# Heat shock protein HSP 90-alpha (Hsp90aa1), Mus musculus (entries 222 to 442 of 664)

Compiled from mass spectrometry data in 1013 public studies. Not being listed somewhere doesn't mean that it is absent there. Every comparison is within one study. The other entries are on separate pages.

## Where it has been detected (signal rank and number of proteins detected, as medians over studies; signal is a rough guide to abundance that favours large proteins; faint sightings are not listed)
- monocytic MDSCs; no. 100 of 1900 (1 study)
- alveolar macrophages; no. 150 of 4000 (1 study)
- Pfa1 embryonic fibroblasts; no. 100 of 1900 (1 study)
- lung; no. 170 of 5000 (22 studies, middle half 110 to 250)
- 3T3-L1 adipocytes; no. 130 of 3000 (1 study)
- muscle stem cells; no. 190 of 5900 (2 studies, 52 to 320)
- intestinal dendritic cells; no. 59 of 580 (1 study)
- back skin; no. 150 of 3600 (1 study)
- pulmonary artery smooth muscle cells; no. 120 of 2200 (1 study)
- gastric epithelial cells; no. 170 of 4400 (1 study)
- colonic mucus; no. 98 of 1500 (1 study)
- Hoxb8-derived neutrophils; no. 160 of 3900 (1 study)
- podocytes; no. 190 of 5500 (2 studies, 110 to 270)
- epididymal white adipose tissue; no. 180 of 4600 (4 studies, 93 to 1700)
- EpH4 cells; no. 110 of 1800 (1 study)
- abscess interface (Mus musculus with Staphylococcus aureus); no. 120 of 2200 (1 study)
- cortex; no. 130 of 2500 (5 studies, 66 to 210)
- bone marrow; no. 140 of 2600 (5 studies, 50 to 220)
- peritoneal exudate cells; no. 180 of 4700 (1 study)
- kidney abscess (Mus musculus with Staphylococcus aureus); no. 120 of 2100 (1 study)
- subcutaneous adipose tissue; no. 210 of 6200 (2 studies, 110 to 320)
- brain endothelial cells; no. 150 of 3100 (7 studies, 37 to 460)
- kidney (Mus musculus with Mouse kidney parvovirus); no. 130 of 2100 (1 study)
- colon tuft cells; no. 81 of 830 (1 study)
- RIL-175 cells; no. 120 of 1900 (1 study)
- cecum; no. 180 of 4200 (1 study)
- colon; no. 170 of 3400 (11 studies, middle half 150 to 260)
- bone marrow neutrophils; no. 170 of 3700 (4 studies, 94 to 320)
- bEnd.3 cells; no. 210 of 5300 (2 studies, 140 to 280)
- bronchoalveolar lavage fluid; no. 75 of 690 (4 studies, 49 to 250)
- induced regulatory T cells; no. 180 of 3800 (1 study)
- embryonic heart ventricle; no. 66 of 500 (1 study)
- pancreas; no. 210 of 4800 (4 studies, 99 to 330)
- microglia; no. 220 of 5600 (10 studies, middle half 150 to 300)
- forepaw; no. 180 of 3500 (1 study)
- sperm; no. 200 of 4200 (3 studies, 100 to 270)
- kidney; no. 220 of 4800 (28 studies, middle half 180 to 290)
- adipose tissue; no. 250 of 6500 (1 study)
- bone marrow-derived dendritic cells; no. 180 of 2900 (2 studies, 140 to 210)
- cortical cultures; no. 170 of 2700 (2 studies, 42 to 300)
- ileum; no. 130 of 1600 (3 studies, 110 to 140)
- preosteoclasts; no. 250 of 5600 (1 study)
- Purkinje cells; no. 180 of 2600 (1 study)
- bone marrow-derived dendritic cells (Mus musculus with Murine coronavirus); no. 170 of 2600 (1 study)
- colon absorptive progenitor cells; no. 140 of 1600 (1 study)
- cochlea; no. 120 of 1300 (1 study)
- cultured microglia; no. 300 of 7000 (1 study)
- jejunum; no. 240 of 4500 (4 studies, 120 to 1800)
- somatosensory cortex; no. 57 of 250 (1 study)
- stomach; no. 320 of 7700 (3 studies, 300 to 360)
- C2C12 myotubes; no. 220 of 3700 (4 studies, 94 to 400)
- liver sinusoidal endothelial cells; no. 300 of 6500 (1 study)
- left atrium; no. 270 of 5300 (2 studies, 250 to 300)
- right atrium; no. 280 of 5500 (2 studies, 250 to 310)
- Paneth cells; no. 260 of 4600 (1 study)
- large intestine; no. 320 of 7300 (1 study)
- diaphragm; no. 300 of 6100 (1 study)
- kidney tubules; no. 300 of 6100 (2 studies, 240 to 350)
- ileum (Mus musculus with Schistosoma mansoni); no. 130 of 1100 (1 study)
- Hoxb8-derived macrophages; no. 280 of 5100 (2 studies, 250 to 300)
- PMJ2-R cells; no. 75 of 370 (1 study)
- liver; no. 270 of 4200 (89 studies, middle half 200 to 400)
- sublingual gland; no. 260 of 3900 (1 study)
- Paneth cells (Mus musculus with Salmonella enterica); no. 280 of 4600 (1 study)
- small intestine; no. 300 of 5200 (3 studies, 210 to 400)
- hepatocytes; no. 250 of 3300 (5 studies, 51 to 1000)
- colon secretory progenitor cells; no. 150 of 1100 (1 study)
- colon epithelial cells; no. 300 of 4700 (5 studies, 27 to 400)
- hepatocellular carcinoma tumor; no. 150 of 1100 (1 study)
- myeloid-derived suppressor cells; no. 85 of 340 (1 study)
- kidney glomerulus; no. 430 of 8800 (1 study)
- aortic arch; no. 210 of 1900 (2 studies, 160 to 250)
- liver endothelial cells; no. 300 of 4100 (1 study)
- macrophages; no. 350 of 5500 (2 studies, 330 to 370)
- brown adipose tissue; no. 260 of 3000 (10 studies, middle half 150 to 380)
- superior mesenteric artery; no. 240 of 2400 (1 study)
- aorta; no. 250 of 2800 (6 studies, 150 to 310)
- J774A.1 cells (Mus musculus with Mycobacterium smegmatis); no. 100 of 430 (1 study)
- subcutaneous white adipose tissue; no. 380 of 5900 (2 studies, 290 to 470)
- gonadal white adipocytes; no. 440 of 7600 (1 study)
- gonadal adipose tissue; no. 410 of 6400 (1 study)
- intestine; no. 400 of 6000 (4 studies, 39 to 750)
- kidney cortex; no. 210 of 1700 (2 studies, 180 to 250)
- synovial fluid; no. 240 of 2000 (1 study)
- brain interstitial fluid; no. 120 of 510 (1 study)
- colon enterocytes; no. 210 of 1500 (1 study)
- mast cells; no. 450 of 6600 (1 study)
- intestinal epithelial cells; no. 470 of 7300 (1 study)
- glomerular endothelial cells; no. 360 of 4000 (1 study)
- glomerulus; no. 370 of 4100 (4 studies, 230 to 1300)
- mesangial cells; no. 360 of 3500 (1 study)
- left ventricle; no. 420 of 4700 (6 studies, 290 to 830)
- peritoneal macrophages; no. 500 of 6800 (1 study)
- splenic red pulp macrophages; no. 490 of 6400 (1 study)
- skin; no. 320 of 2600 (4 studies, 240 to 500)
- colon epithelium (Mus musculus with Citrobacter rodentium); no. 510 of 6300 (1 study)
- aortic root; no. 320 of 2400 (1 study)
- small intestine epithelium; no. 420 of 4200 (2 studies, 240 to 600)
- saliva; no. 340 of 2700 (1 study)
- submandibular gland; no. 410 of 3900 (1 study)
- cornea; no. 220 of 1000 (2 studies, 200 to 240)
- cerebral microvessels; no. 330 of 2300 (1 study)
- amniotic fluid; no. 160 of 530 (1 study)
- middle cerebral artery; no. 230 of 1100 (1 study)
- cornea (Mus musculus with Homo sapiens); no. 210 of 830 (1 study)
- small mesenteric artery; no. 240 of 1100 (1 study)
- heart infarct border zone; no. 400 of 2900 (1 study)
- prostate; no. 410 of 3100 (2 studies, 350 to 480)
- renal proximal tubule cells; no. 340 of 2000 (1 study)
- bone marrow-derived macrophages (Mus musculus with Mycobacterium avium); no. 350 of 2100 (1 study)
- right ventricle; no. 540 of 4800 (4 studies, 380 to 830)
- heart; no. 460 of 3400 (32 studies, middle half 370 to 530)
- heart left ventricle; no. 400 of 2500 (8 studies, middle half 270 to 570)
- back skin dermis; no. 350 of 1900 (1 study)
- hippocampal graft (Homo sapiens with Mus musculus); no. 740 of 7600 (1 study)
- rectus femoris muscle; no. 440 of 2700 (1 study)
- ascites; no. 340 of 1500 (2 studies, 280 to 400)
- seminal vesicle; no. 210 of 560 (1 study)
- lacrimal gland; no. 350 of 1500 (1 study)
- MC3T3 cells; no. 230 of 480 (1 study)
- ear dermis; no. 460 of 2000 (1 study)
- intestinal crypts; no. 640 of 3800 (2 studies, 590 to 700)
- tendon; no. 580 of 3000 (2 studies, 530 to 630)
- plantaris muscle; no. 180 of 300 (1 study)
- muscle-tendon junction; no. 630 of 3400 (1 study)
- tear fluid; no. 390 of 1300 (2 studies, 320 to 460)
- periodontal ligament; no. 250 of 500 (1 study)
- lung endothelial cells; no. 340 of 900 (1 study)
- soleus muscle; no. 620 of 2700 (7 studies, 450 to 890)
- muscle; no. 570 of 2200 (2 studies, 360 to 780)
- skeletal muscle fibers; no. 500 of 1700 (2 studies, 410 to 600)
- cardiomyocytes; no. 490 of 1600 (4 studies, 410 to 620)
- flexor digitorum brevis muscle; no. 510 of 1700 (1 study)
- skeletal muscle; no. 690 of 3000 (14 studies, middle half 570 to 900)
- urine; no. 460 of 1300 (2 studies, 390 to 540)
- cerebrospinal fluid; no. 560 of 1800 (5 studies, 410 to 900)
- skeletal muscle endothelial cells; no. 410 of 810 (1 study)
- liver-recruited macrophages; no. 980 of 4600 (1 study)
- Renca cells; no. 450 of 920 (1 study)
- extensor digitorum longus muscle; no. 610 of 1600 (1 study)
- blood plasma; no. 480 of 960 (7 studies, 220 to 720)
- quadriceps muscle; no. 880 of 3100 (3 studies, 510 to 1100)
- triceps brachii muscle; no. 790 of 2000 (1 study)
- tibialis anterior muscle; no. 840 of 2000 (3 studies, 440 to 1100)
- gastrocnemius muscle; no. 1000 of 2700 (5 studies, 360 to 1100)
- heart endothelial cells; no. 560 of 820 (1 study)
- intestinal smooth muscle; no. 660 of 960 (1 study)
- gonadal white adipose tissue; no. 700 of 1000 (1 study)
- mammary xenograft tumor (Homo sapiens with Mus musculus); no. 2500 of 8100 (1 study)
- cecal contents (microbial community with Mus musculus); no. 1200 of 1800 (1 study)
- pancreatic ductal adenocarcinoma xenograft (Homo sapiens with Mus musculus); no. 1900 of 2800 (1 study)
- cecal microbiota (microbial community with Mus musculus); no. 4100 of 5900 (1 study)

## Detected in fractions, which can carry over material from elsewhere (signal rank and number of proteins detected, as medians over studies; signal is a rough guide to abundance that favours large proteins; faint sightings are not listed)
- embryonic stem cells, cytosol; no. 2 of 3300 (1 study)
- hepatic stellate cells, cytosol; no. 13 of 3100 (1 study)
- small intestinal epithelial cells, cytosol; no. 19 of 4900 (1 study)
- mesothelial cells, cytosol; no. 20 of 4200 (1 study)
- retina photoreceptor segments, photoreceptor segments; no. 17 of 3000 (1 study)
- retina outer nuclear layer, outer nuclear layer; no. 18 of 3200 (1 study)
- stem cells, chromatin; no. 24 of 4300 (1 study)
- hippocampus, cytosol; no. 38 of 7800 (1 study)
- cerebral cortex, cytosol; no. 40 of 8200 (1 study)
- Renca cells, extracellular vesicles; no. 13 of 840 (1 study)
- MH-S cells, extracellular vesicles; no. 30 of 4300 (1 study)
- testis, 80S ribosomes; no. 21 of 1400 (1 study)
- embryonic fibroblasts, cytoplasm; no. 26 of 2000 (1 study)
- liver, cytoplasm; no. 50 of 6600 (1 study)
- spinal cord, insoluble fraction; no. 40 of 3800 (1 study)
- E0771 LM2 cells, plasma membrane; no. 38 of 3300 (1 study)
- mouse embryonic fibroblasts, extracellular vesicles; no. 13 of 380 (1 study)
- liver, extracellular vesicles; no. 25 of 1400 (1 study)
- cortical cultures, culture medium (Mus musculus with Human alphaherpesvirus 1); no. 35 of 2600 (1 study)
- retina, membranes; no. 36 of 2600 (2 studies, 26 to 45)
- cortical cultures, culture medium; no. 39 of 2500 (1 study)
- epiblast stem cells, chromatin; no. 50 of 4000 (1 study)
- 4T1 cells, extracellular vesicles; no. 27 of 1100 (1 study)
- primary myoblasts, cytoplasm; no. 51 of 3800 (1 study)
- brain, synaptoneurosomes; no. 55 of 4300 (1 study)
- bone marrow-derived macrophages, extracellular vesicles; no. 25 of 830 (1 study)
- brain, synaptosomes; no. 39 of 1800 (1 study)
- lung, extracellular vesicles; no. 49 of 2600 (1 study)
- lung, nuclear extract; no. 82 of 7400 (1 study)
- cerebral cortex, synaptosomes; no. 62 of 4100 (2 studies, 15 to 110)
- hippocampus, FACS-sorted mossy fiber synaptosomes; no. 49 of 2400 (1 study)
- early differentiated embryonic stem cells, chromatin; no. 65 of 4200 (1 study)
- Melan-A cells, extracellular vesicles; no. 29 of 830 (1 study)
- primary neurons, culture medium; no. 22 of 470 (1 study)
- cancer-associated fibroblasts, culture medium; no. 60 of 3400 (1 study)
- MC38 cells, culture medium; no. 44 of 1800 (1 study)
- C2C12 cells, cytoplasm; no. 88 of 6900 (1 study)
- dermal microvascular endothelial cells, extracellular vesicles; no. 62 of 3300 (1 study)
- brain, synaptic vesicles; no. 61 of 3100 (1 study)
- hippocampus, soluble fraction; no. 42 of 1500 (1 study)
- cortical neuron soma, soma; no. 85 of 5800 (1 study)
- embryonic fibroblasts, membranes; no. 68 of 3700 (1 study)
- TKE2 cells, extracellular vesicles; no. 39 of 1200 (1 study)
- embryonic stem cells, acid-extracted histones; no. 31 of 720 (2 studies, 5 to 57)
- embryonic stem cells, nucleus; no. 75 of 4200 (3 studies, 15 to 240)
- K7M2 cells, extracellular vesicles; no. 31 of 700 (1 study)
- striatum, extracellular vesicles; no. 34 of 790 (1 study)
- Neuro-2a cells, soluble fraction; no. 44 of 1300 (1 study)
- bone marrow, cytoplasm; no. 110 of 7300 (1 study)
- cytotoxic T cells, extracellular vesicles; no. 41 of 1100 (2 studies, 39 to 43)
- cultured cancer cell lines, extracellular vesicles; no. 48 of 1400 (1 study)
- cytotoxic T cells, culture medium; no. 42 of 1000 (1 study)
- pluripotent stem cells, chromatin; no. 100 of 5600 (1 study)
- cortical neurons, membranes; no. 61 of 1900 (1 study)
- MC3T3-E1 osteoblasts, extracellular vesicles; no. 36 of 650 (1 study)
- brain, amyloid plaques; no. 35 of 610 (1 study)
- bone marrow c-Kit+ cells, culture medium; no. 46 of 1000 (1 study)
- brain, membranes; no. 91 of 3700 (4 studies, 74 to 170)
- Tm1 cells, culture medium; no. 46 of 940 (1 study)
- cortical neuron neurites, neurites; no. 110 of 4500 (1 study)
- astrocytes, culture medium; no. 94 of 3400 (1 study)
- cortical neurons, axons; no. 55 of 1100 (1 study)
- pancreatic cancer cells, culture medium; no. 89 of 2800 (1 study)
- MIN6 cells, extracellular vesicles; no. 55 of 1100 (1 study)
- 67NR cells, extracellular vesicles; no. 39 of 510 (1 study)
- striatum, synaptosomes; no. 120 of 4300 (2 studies, 33 to 200)
- bone marrow neutrophils, neutrophil extracellular traps (Mus musculus with SFTS virus); no. 110 of 4200 (1 study)
- Melan-a cells, culture medium; no. 55 of 850 (1 study)
- 4T1 cells, small extracellular vesicles; no. 110 of 3300 (2 studies, 74 to 140)